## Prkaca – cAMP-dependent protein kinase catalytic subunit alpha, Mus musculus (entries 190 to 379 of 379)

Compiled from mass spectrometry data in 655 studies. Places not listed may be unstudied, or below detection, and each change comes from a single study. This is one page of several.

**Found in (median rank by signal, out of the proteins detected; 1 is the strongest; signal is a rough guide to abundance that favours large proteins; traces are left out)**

intestinal organoids; rank 2000 of 4600 (3 studies, 1700 to 3400)
CT26 cells; rank 1400 of 2100 (1 study)
Th17 cells; rank 2100 of 4600 (2 studies, 1800 to 2400)
superior mesenteric artery; rank 1500 of 2400 (1 study)
pancreatic cancer cells; rank 2600 of 7100 (1 study)
small intestine; rank 2400 of 6000 (2 studies, 1400 to 3400)
embryonic stem cells; rank 2300 of 5200 (18 studies, middle half 1700 to 2600)
cancer-associated fibroblasts; rank 2400 of 5500 (1 study)
tendon; rank 1900 of 3600 (1 study)
brain endothelial cells; rank 2000 of 3700 (4 studies, 480 to 2300)
skin fibroblasts; rank 2400 of 5400 (1 study)
colon epithelium (Mus musculus with Citrobacter rodentium); rank 2600 of 6300 (1 study)
CD4+ T cells; rank 2800 of 7100 (7 studies, 1100 to 4700)
cardiac outflow tract; rank 2600 of 6200 (1 study)
cortico-hippocampal neurons; rank 2000 of 3800 (1 study)
full-grown oocytes; rank 2000 of 3800 (2 studies, 1700 to 2300)
olfactory bulb; rank 2000 of 3600 (3 studies, 1300 to 3500)
nucleus pulposus; rank 2200 of 4300 (1 study)
alveolar macrophages; rank 2100 of 4000 (1 study)
colon epithelial cells; rank 2300 of 4700 (5 studies, 1600 to 4000)
pluripotent stem cells; rank 2800 of 7000 (1 study)
colon; rank 2900 of 7500 (5 studies, 1800 to 5800)
Hepa 1-6 cells; rank 2600 of 6100 (2 studies, 2100 to 3100)
glomeruli; rank 3300 of 9700 (1 study)
thoracic aorta; rank 3000 of 7900 (1 study)
mesangial cells; rank 2000 of 3500 (1 study)
LLC cells; rank 2600 of 5500 (1 study)
lung tumor; rank 2500 of 5000 (2 studies, 1800 to 3100)
AML12 cells; rank 2100 of 3700 (1 study)
lymph node T cells; rank 2900 of 7000 (1 study)
gastruloids; rank 2600 of 5500 (1 study)
activated B cells; rank 3100 of 7800 (2 studies, 2600 to 3700)
liver-recruited macrophages; rank 2400 of 4600 (1 study)
MH22a cells; rank 2800 of 6300 (1 study)
B cells; rank 2800 of 6000 (3 studies, 1200 to 3300)
Pfa1 embryonic fibroblasts; rank 1900 of 2800 (1 study)
B16 cells; rank 2700 of 5600 (1 study)
ovary; rank 3100 of 6900 (2 studies, 2800 to 3300)
embryo head; rank 3200 of 7400 (1 study)
liver sinusoidal endothelial cells; rank 3000 of 6500 (1 study)
embryonic cerebral cortex; rank 2900 of 6200 (2 studies, 2700 to 3100)
blastocyst; rank 2700 of 5100 (2 studies, 2600 to 2800)
fetal liver HSPCs; rank 2300 of 3800 (1 study)
AML cells; rank 2900 of 5600 (1 study)
neocortex; rank 2800 of 5100 (1 study)
circle of Willis; rank 2400 of 4000 (1 study)
ileum; rank 3100 of 6100 (1 study)
hippocampal graft (Homo sapiens with Mus musculus); rank 3500 of 7600 (1 study)
pancreatic cancer organoids; rank 2900 of 5100 (1 study)
IMG microglial cells; rank 3500 of 7700 (2 studies, 3200 to 3900)
CD8+ T cells; rank 3300 of 6700 (11 studies, middle half 1900 to 3500)
stomach; rank 3500 of 7700 (3 studies, 1100 to 4400)
proximal colon; rank 3200 of 5900 (1 study)
ML-1 cells; rank 3400 of 7000 (1 study)
cecum; rank 2700 of 4200 (1 study)
N9 microglia; rank 3300 of 6300 (1 study)
distal colon; rank 3300 of 6000 (1 study)
blood progenitor cells; rank 3800 of 8300 (1 study)
peritoneal macrophages; rank 3500 of 6800 (1 study)
glomerulus; rank 3400 of 6100 (5 studies, 960 to 4100)
CLU177 cells; rank 2900 of 4100 (1 study)
cytotoxic T cells; rank 3700 of 6700 (4 studies, 3500 to 4000)
hepatoma cells; rank 4200 of 8600 (1 study)
B16-F10 cells; rank 4000 of 7400 (1 study)
γδT17 cells; rank 3600 of 6100 (1 study)
blood myeloid cells; rank 3600 of 6000 (1 study)
spleen B cells; rank 3500 of 5300 (1 study)
pancreatic epithelial cells; rank 3600 of 5400 (1 study)
marginal zone B cells; rank 3400 of 4900 (1 study)
splenic marginal zone B cells; rank 3400 of 4900 (1 study)
splenic red pulp macrophages; rank 4000 of 6400 (1 study)
tenocytes; rank 4000 of 6200 (1 study)
bone marrow inflammatory monocytes; rank 4100 of 6700 (1 study)
kidney tubules; rank 4100 of 6600 (1 study)
lung fibroblasts; rank 4600 of 7100 (1 study)

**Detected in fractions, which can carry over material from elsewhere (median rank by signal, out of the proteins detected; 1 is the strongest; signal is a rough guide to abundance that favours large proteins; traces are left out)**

striatum, extracellular vesicles; rank 76 of 790 (1 study)
cerebral cortex, cytosol; rank 300 of 8200 (1 study)
hippocampus, cytosol; rank 300 of 7800 (1 study)
striatum, synaptosomes; rank 340 of 7800 (1 study)
cerebral cortex, synaptosomes; rank 320 of 6400 (2 studies, 290 to 350)
inferior colliculus, synaptosome-enriched P2 fraction; rank 300 of 4700 (1 study)
heart left ventricle, soluble fraction; rank 320 of 3800 (1 study)
hippocampus, synaptosomes; rank 390 of 5000 (3 studies, 370 to 460)
brain, synaptosomes; rank 270 of 1800 (1 study)
heart, decellularized extracellular matrix; rank 350 of 2600 (1 study)
gastrocnemius muscle, soluble fraction; rank 460 of 4300 (1 study)
synaptosomes; rank 340 of 2300 (2 studies, 310 to 360)
C2C12 cells, cytoplasm; rank 630 of 6900 (1 study)
blood plasma, extracellular vesicles; rank 300 of 1500 (1 study)
retina outer nuclear layer, outer nuclear layer; rank 450 of 3200 (1 study)
brain, membranes; rank 520 of 3900 (3 studies, 260 to 920)
hippocampus, FACS-sorted mossy fiber synaptosomes; rank 410 of 2400 (1 study)
brain, synaptic vesicles; rank 470 of 3100 (1 study)
brain, extracellular vesicles; rank 340 of 1300 (3 studies, 250 to 390)
cortical neuron neurites, neurites; rank 640 of 4500 (1 study)
striatum, synaptic membranes; rank 550 of 3000 (1 study)
cortical neurons, membranes; rank 450 of 1900 (1 study)
GT1-7 cells, light organelle pellet; rank 600 of 3500 (1 study)
frontal cortex, synaptosomes; rank 570 of 3000 (1 study)
brain microvessels, microvascular fragments; rank 1100 of 9100 (1 study)
primary myoblasts, cytoplasm; rank 690 of 3800 (1 study)
brain, mitochondria; rank 520 of 2100 (2 studies, 340 to 700)
cortical cultures, culture medium (Mus musculus with Human alphaherpesvirus 1); rank 630 of 2600 (1 study)
lung, insoluble fraction; rank 570 of 2000 (1 study)
cortical neuron soma, soma; rank 1000 of 5800 (1 study)
cortical cultures, culture medium; rank 670 of 2500 (1 study)
striatum synaptosomes, synaptosomes; rank 680 of 2500 (1 study)
retina photoreceptor segments, photoreceptor segments; rank 770 of 3000 (1 study)
brown adipose tissue, mitochondria; rank 970 of 4300 (1 study)
heart, membranes; rank 1100 of 4900 (1 study)
C2C12 cells, nucleus; rank 1200 of 5800 (1 study)
embryonic fibroblasts, membranes; rank 1000 of 3700 (1 study)
MH-S cells, extracellular vesicles; rank 1100 of 4300 (1 study)
brain, synaptoneurosomes; rank 1100 of 4300 (1 study)
bone marrow, cytoplasm; rank 1700 of 8000 (1 study)
brain and spinal cord, myelin; rank 1300 of 4400 (1 study)
cerebral cortex, synaptoneurosomes; rank 1500 of 5500 (2 studies, 480 to 2500)
gonadal white adipocytes, culture medium; rank 1700 of 6900 (1 study)
lung, nuclear extract; rank 1800 of 7400 (1 study)

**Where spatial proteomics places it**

plasma membrane; E14TG2a cells

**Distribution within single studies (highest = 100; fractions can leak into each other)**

brain 100, liver 27, kidney 25
cultured microglia 100, BV-2 cells 51, microglia 32
brain 100, liver 32, kidney 27
brain 100, subcutaneous white adipose tissue 68, gonadal adipose tissue 67, skeletal muscle 54, down to liver 19

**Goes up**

Myc knockout vs control — splenic follicular B cells from mice, sorted and activated in culture with anti-IgM and IL-4 for 24 h — 1.5× (n=3)
120 h vs 0 h — mouse embryonic stem cell-derived gastruloids — 1.6× (n=3)
differentiated enterocyte-like state (Wnt inhibition with IWP-2) vs crypt-like state (Wnt stimulation with CHIR99021) — mini-gut organoids grown from mouse Lgr5+ intestinal stem cells in Matrigel — 1.8× (n=3)
differentiated (Wnt inhibition, IWP-2) vs crypt-like (Wnt stimulation, CHIR99021) — mini-gut organoids grown in Matrigel from mouse Lgr5+ intestinal stem cells — 1.8× (n=3)
SEKI melanoma xenograft cachexia vs tumour-free controls, males — liver of BALB/c nude mice — 1.5× (n=2)
hepatocyte-specific Atg7 knockout vs control — cytoplasmic fraction of livers from 3-month-old C57BL/6 mice — 4×
hepatocyte Atg7 knockout with p62 S351A vs control — cytoplasmic fraction of livers from 3-month-old C57BL/6 mice — 2.8×
hepatocyte Atg7 knockout with p62 T352A vs control — cytoplasmic fraction of livers from 3-month-old C57BL/6 mice — 2.7×
32 °C vs 37 °C, both in 350 mOsm/l medium — quiescent primary lung fibroblasts from mice, grown to confluence in culture — 1.4× (n=2)
Ndufs4 knockout vs non-targeting control — allograft tumors of mouse melanoma cells grown in C57BL/6 mice — 1.6× (n=4)
4F mini-oocytes (day 21) vs in vivo fully grown oocytes — oocyte-like cells (mini-oocytes) induced in culture from mouse embryonic stem cells vs fully grown oocytes collected from ovaries of mice — 13× (n=3)
8F mini-oocytes (day 21) vs in vivo fully grown oocytes — oocyte-like cells (mini-oocytes) induced in culture from mouse embryonic stem cells vs fully grown oocytes collected from ovaries of mice — 6.1× (n=3)
beta-cell Atg7 knockout vs littermate control — islets of Langerhans from young adult mice — 2.2× (n=3)
early diplotene vs late pachytene spermatocytes — sorted male germ cells from mouse testis — 1.9× (n=3)

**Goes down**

high-fat diet vs normal chow diet — aorta arch of adult male Ldlr-/- mice — 2× (n=5)
LPS + IL-4 stimulation vs naive — primary B cells from mouse lymph nodes, activated in culture — 3× (n=3)
activated vs naive — primary B cells from mouse lymph nodes — 2.3× (n=3)
TLR9 ligand added vs none, in Rock1 knockout B cells stimulated with anti-IgM and anti-CD40 — splenic CD23+ B cells from mice, purified and stimulated in vitro — 1.3× (n=4)
Compound 27 Elovl1 inhibitor (7 days) vs vehicle — membrane fraction of bone marrow cells from INR leukemic mice co-cultured with bone marrow endothelial cells — 1.8× (n=3)
CD3/CD28 activation for 24 h vs non-stimulated, empty vector — primary CD4+ T cells from mice transduced with an empty vector — 1.5× (n=4)
CD3/CD28 activation for 48 h vs non-stimulated, empty vector — primary CD4+ T cells from mice transduced with an empty vector — 1.9× (n=4)
wild-type C. rodentium-attached cells (6 dpi) vs uninfected — EpCAM+ colonic epithelial cells sorted from distal colon of C57BL/6 mice — 1.6× (n=3)
CRM12 C. rodentium-attached cells (6 dpi) vs uninfected — EpCAM+ colonic epithelial cells sorted from distal colon of C57BL/6 mice — 1.4× (n=3)
day 3 vs day 0 of reprogramming, wild-type — mouse embryonic fibroblasts and early iPSC colonies during reprogramming with Yamanaka factors — 2.1× (n=3)
day 3 vs day 0 of reprogramming, CYLD-deficient — mouse embryonic fibroblasts and early iPSC colonies during reprogramming with Yamanaka factors — 1.7× (n=3)
8 weeks high-fat diet vs 8 weeks regular chow — epididymal visceral white adipose tissue of mice — 3.1× (n=5)
4 weeks high-fat diet then 4 weeks chow vs 8 weeks regular chow — epididymal visceral white adipose tissue of mice — 4.6× (n=5)
heterozygous Chchd10 mutant knock-in vs wild type — heart tissue of mice — 1.4× (n=4)
extracellular Kdo2-lipid A (1 ng/mL, 24 h) vs untreated — immortalized bone-marrow-derived macrophages from mice — 1.8× (n=3)
Pam3CSK4 priming then transfected lipid IVa vs untreated — immortalized bone-marrow-derived macrophages from mice — 1.9× (n=3)
LPS (24 h) vs untreated — immortalized mouse macrophages (wild type) — 1.6× (n=3)
wild-type Citrobacter rodentium infection vs uninfected — intestinal epithelial cells isolated from the colon of mice — 1.3× (n=2)
liver-specific Lonp1 knockout vs wild type — liver of mice — 1.6× (n=3)
bleomycin vs saline, in Vcan heterozygous mice — lung tissue of mice — 1.7× (n=3)
bleomycin (21 days) vs PBS, in wild type — lung of adult C57BL/6J mice — 1.3× (n=3)
LPS (100 ng/ml, 24 h) vs untrained — macrophages differentiated in culture from mouse Hoxb8 progenitors with M-CSF — 2.8× (n=4)
valinomycin vs vehicle — mouse NIH-3T3 fibroblasts — quantified only in DMSO control (n=3)
postnatal day 15 vs day 10 — oocytes isolated from mouse ovaries — 2.9× (n=6)
human aromatase overexpression (AROM+) vs wild type — testis of 11-month-old male mice — 1.6× (n=3)
Mov10l1 conditional knockout vs littermate control — testes of adult mice — 1.8× (n=5)

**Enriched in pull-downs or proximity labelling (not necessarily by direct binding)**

Twinkle-K320E-APEX2 vs empty vector — APEX2 proximity-labelling streptavidin pull-downs from mouse C2C12 myoblasts — 2.5× (n=3)
Camk2a-TurboID neuron pull-down vs no-TurboID control pull-down — streptavidin pull-downs from cortex of adult mice — 2.4× (n=3)
biotin added vs no biotin, after yeast cell uptake — streptavidin pull-downs from mouse MuTuDC dendritic cells expressing TurboID-IRAP — quantified only in with biotin (n=4)

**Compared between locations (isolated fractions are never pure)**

isolated brain endothelial cells vs full brain tissue — Mus musculus — 2.6× lower (n=4)
cerebellum vs hippocampus, males — Mus musculus synaptic membranes — 2.2× lower (n=4)
cerebellum vs frontal cortex — Mus musculus — 1.6× lower (n=8)
GFP-positive interneurons vs GFP-negative cells, both sham — Mus musculus — 1.6× lower (n=6)
heart vs skeletal muscle — Mus musculus — 1.8× lower (n=4)
hippocampus vs cerebral cortex — Mus musculus — 1.6× lower (n=16)
kidney vs brain — Mus musculus — 4.1× lower (n=2)
kidney vs brain — Mus musculus — 3.7× lower (n=2)
liver vs brain — Mus musculus — 3.7× lower (n=2)
liver vs brain — Mus musculus — 3.1× lower (n=2)
lung vs liver, ZT7 — Mus musculus nuclear extract — 2.9× higher (n=3)
sorted mast cells vs total peritoneal exudate cells — Mus musculus — 8.5× higher (n=6)
outer nuclear layer vs photoreceptor segments, in control mice — Mus musculus — 2.1× higher (n=6)
exosomes vs parental cell lysate — Mus musculus T-cell blasts — 140× lower (n=3)
TIS vs parental cell lysate — Mus musculus T-cell blasts — 75× lower (n=3)
tendon vs central muscle — soleus muscle of mice, dissected into parts — 2× lower (n=4)

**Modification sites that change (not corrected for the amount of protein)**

S15 phosphorylation (P05132): pilocarpine-induced status epilepticus vs mock treatment, both 4 h after, diazepam given to both — hippocampus of adult male C57BL/6N mice — 1.6× higher (n=4)
S339 phosphorylation (P05132): dexamethasone vs untreated, both insulin-stimulated — mouse 3T3-L1 adipocytes differentiated in culture — 2.2× lower (n=4)
S339 phosphorylation (P05132): TNF vs untreated, both insulin-stimulated — mouse 3T3-L1 adipocytes differentiated in culture — 2.3× lower (n=4)
S339 phosphorylation (P05132): dexamethasone vs untreated, both unstimulated — mouse 3T3-L1 adipocytes differentiated in culture — 4.2× lower (n=4)
S339 phosphorylation (P05132): TNF vs untreated, both unstimulated — mouse 3T3-L1 adipocytes differentiated in culture — 3.7× lower (n=4)
T198 phosphorylation (P05132): EPO vs untreated, wild-type JAK2 — mouse Ba/F3 pro-B cells expressing JAK2 — 3.1× higher (n=4)
T198 phosphorylation (P05132): pilocarpine-induced status epilepticus vs mock treatment, both 4 h after, diazepam given to both — hippocampus of adult male C57BL/6N mice — 1.3× lower (n=4)